## Pleckstrin homology domain-containing family M member 3 (Plekhm3) in Mus musculus

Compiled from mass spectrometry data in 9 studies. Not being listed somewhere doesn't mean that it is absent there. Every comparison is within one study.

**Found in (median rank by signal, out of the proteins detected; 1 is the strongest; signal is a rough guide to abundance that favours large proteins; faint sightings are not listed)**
- spinal cord macrophages — #3100 of 8400 (1 study)
- microglia — #3200 of 7400 (1 study)
- primary neurons — #4600 of 9200 (1 study)
- cortical neurons — #5000 of 8600 (1 study)
- striatum — #5300 of 8800 (1 study)

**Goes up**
- Compound 27 Elovl1 inhibitor (5 days) vs vehicle — cytoplasmic fraction of bone marrow cells from INR leukemic mice co-cultured with bone marrow endothelial cells — 3.9× (n=3)
- Compound 27 Elovl1 inhibitor (7 days) vs vehicle — membrane fraction of bone marrow cells from INR leukemic mice co-cultured with bone marrow endothelial cells — 3× (n=3)
- 6-AN/Cys@ZIF-8 (24 h) vs untreated — mouse Hepa1-6 hepatoma cells — 1.7× (n=4)
- LPS (24 h) vs untreated, in wild type cells — immortalized adult-derived mouse microglial (IMG) cells — 1.8× (n=3)
- LPS (24 h) vs untreated, in Kdm5b knockout cells — immortalized adult-derived mouse microglial (IMG) cells — 1.8× (n=3)

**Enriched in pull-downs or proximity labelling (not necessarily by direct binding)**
- LysoTag lysosome IP vs mock IP, wild-type VPS35 — anti-HA pull-downs from immortalized mouse embryonic fibroblasts — quantified only in WT lysosome IP (n=6)
- LysoTag lysosome IP vs mock IP — anti-HA pull-downs from homozygous VPS35 D620N knock-in mouse embryonic fibroblasts — quantified only in DMSO lysosome IP (n=6)
- PSD95 intrabody-TurboID vs control TurboID, AppNL-G-F mice, 1 month — biotinylated proteins captured from hippocampal CA1 pyramidal neurons of mice — quantified only in APP 1m PSD95 (n=4)
- PSD95 intrabody-TurboID vs control TurboID — biotinylated proteins captured from hippocampal CA1 pyramidal neurons of mice — quantified only in PSD95-TurboID (n=4)
- Homer1 intrabody-TurboID vs control TurboID — biotinylated proteins captured from hippocampal CA1 pyramidal neurons of mice — quantified only in Homer1-TurboID (n=4)

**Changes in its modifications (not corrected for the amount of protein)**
- S132 phosphorylation (Q8BM47): 450 mOsm/l medium vs 350 mOsm/l control, both at 37 °C — quiescent primary lung fibroblasts from mice, grown to confluence in culture — 1.8× higher (n=2)
- S132 phosphorylation (Q8BM47): 32 °C vs 37 °C, both in 350 mOsm/l medium — quiescent primary lung fibroblasts from mice, grown to confluence in culture — 1.6× higher (n=2)